== Homo sapiens BATF3 – Basic leucine zipper transcriptional factor ATF-like 3 ==

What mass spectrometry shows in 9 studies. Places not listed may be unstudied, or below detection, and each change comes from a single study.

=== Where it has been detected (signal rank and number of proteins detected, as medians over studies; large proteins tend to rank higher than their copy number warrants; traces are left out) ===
* monocyte-derived mature dendritic cells: rank 2200 of 3900 (1 study)
* mature monocyte-derived dendritic cells: rank 2300 of 3800 (1 study)
* monocyte-derived mature dendritic cells (Homo sapiens with Human alphaherpesvirus 2): rank 2600 of 3900 (1 study)
* monocyte-derived mature dendritic cells (Homo sapiens with Human alphaherpesvirus 1): rank 2700 of 3900 (1 study)
* mature monocyte-derived dendritic cells (Homo sapiens with human herpesvirus 2): rank 2700 of 3800 (1 study)
* lymphoma cell lines: rank 4100 of 9100 (1 study)

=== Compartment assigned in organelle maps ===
* nucleus: NCI-H1975 cells

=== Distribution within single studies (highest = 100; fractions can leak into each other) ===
* HCC2157 cells 100, HCC1599 cells 52, MDA-MB-231 cells 43, MDA-MB-468 cells 37, down to SUM185PE cells 23
* A3 cells 100, MOLT-16 cells 84, TALL-104 cells 76, CCRF-SB cells 75, down to ALL-PO cells 16

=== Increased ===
* IFNγ (250 U/ml, 48 h) vs untreated — human MD55A3 melanoma cells — 10x (n=2)
* IFN-γ (24 h) vs no IFN-γ, both with PTP4A1 siRNA — human NCI-H1944 lung adenocarcinoma cells — 1.7x (n=3)
* FT671 vs DMSO, undifferentiated — human SH-SY5Y neuroblastoma cells — quantified only in Undiff FT671 (n=3)
* chronic vs acute stimulation at day 6 — in vitro stimulated primary human T cells — 4.8x (n=3)

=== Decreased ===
* miR-34a vs negative control siRNA — human HEK293T cells — 1.4x (n=5)
* abasic-modified miR-34a vs negative control siRNA — human HEK293T cells — 1.4x (n=5)